# Cavin3 Caveolae-associated protein 3, Rattus norvegicus

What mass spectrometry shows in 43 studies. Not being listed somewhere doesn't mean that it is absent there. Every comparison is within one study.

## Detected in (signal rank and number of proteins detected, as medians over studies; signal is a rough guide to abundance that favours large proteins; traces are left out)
bone marrow mesenchymal stromal cells [no. 350 of 7300 (1 study)]
C6 cells [no. 350 of 1100 (2 studies, 210 to 490)]
heart [no. 830 of 4000 (11 studies, middle half 660 to 1100)]
colon [no. 560 of 1800 (1 study)]
lung [no. 1100 of 5100 (3 studies, 970 to 1600)]
cardiomyocyte-neuron co-culture [no. 760 of 2500 (1 study)]
heart left ventricle [no. 930 of 3300 (2 studies, 700 to 1200)]
astrocytes [no. 760 of 2200 (2 studies, 480 to 1000)]
atrial cardiomyocytes [no. 1100 of 4400 (1 study)]
muscle [no. 740 of 1400 (1 study)]
skeletal muscle [no. 1000 of 2600 (2 studies, 880 to 1200)]
prostate [no. 1300 of 3900 (1 study)]
right ventricle [no. 690 of 1000 (1 study)]
biotube graft [no. 930 of 1600 (1 study)]
heart ventricle [no. 1100 of 2100 (1 study)]
submandibular gland [no. 1800 of 4700 (1 study)]
trigeminal ganglion [no. 2100 of 4800 (1 study)]
glomerulus [no. 2400 of 6200 (1 study)]
testis [no. 1700 of 2900 (3 studies, 1400 to 3000)]
lateral septum [no. 2600 of 3800 (1 study)]
kidney tubules [no. 3300 of 5900 (1 study)]
spinal cord [no. 3600 of 6200 (3 studies, 1800 to 4900)]
hippocampus [no. 4300 of 8500 (2 studies, 4100 to 4400)]
neurointermediate lobe of pituitary [no. 4000 of 7400 (2 studies, 2700 to 5400)]
kidney [no. 4300 of 7600 (2 studies, 3900 to 4600)]

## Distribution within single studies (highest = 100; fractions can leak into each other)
heart 100, skeletal muscle 85, lung 74, testis 26, down to kidney 6
lung 100, skeletal muscle 86, testis 24, kidney 9
microvascular fragment spheroids 100, tumor cell spheroids 25, angiotumoroids 12

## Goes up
NHE6 knockout vs wild type, in hippocampus of 8.5-month-old male rats: 1.4× (n=7)

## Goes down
angiotumoroid (tumor cells plus microvascular fragments) vs tumor cell spheroid, in angiotumoroids of primary rat breast tumor cells co-cultured with adipose-derived microvascular fragments in low-attachment culture vs spheroids of primary rat breast tumor cells grown in low-attachment culture: 1.9× (n=4)
angiotumoroid (tumor cells plus microvascular fragments) vs microvascular fragment spheroid, in angiotumoroids of primary rat breast tumor cells co-cultured with adipose-derived microvascular fragments in low-attachment culture vs spheroids of rat adipose-derived microvascular fragments grown in low-attachment culture: 7.9× (n=4)
1 day of differentiation vs undifferentiated myoblasts, in membrane-enriched fraction of rat L6 myoblast cell line differentiated into myotubes: 1.4× (n=3)
3 days of differentiation vs undifferentiated myoblasts, in membrane-enriched fraction of rat L6 myoblast cell line differentiated into myotubes: 1.4× (n=3)
7-day myotubes vs undifferentiated myoblasts, in membrane-enriched fraction of rat L6 myoblast cell line differentiated into myotubes: 1.7× (n=3)
3D spheroid culture vs 2D monolayer culture, in primary cells from DMBA-induced mammary tumours of female Wistar rats, expanded in culture: 2.3× (n=5)

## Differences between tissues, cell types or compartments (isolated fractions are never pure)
defect callus with scaffold vs contralateral bone, diabetic rats, 21 days, in femoral bone tissue of rats: 2.1× higher (n=4)
kidney vs lung, in Rattus norvegicus: 10× lower (n=8, technical repeats)
lung vs kidney, in Rattus norvegicus: 10× higher (n=4)
skeletal muscle vs liver, both fresh frozen, in Rattus norvegicus: quantified only in muscle frozen (n=4)
leg muscle vs kidney, in Rattus norvegicus: 11× higher (n=4)
testis vs liver, both fresh frozen, in Rattus norvegicus: quantified only in testis frozen (n=4)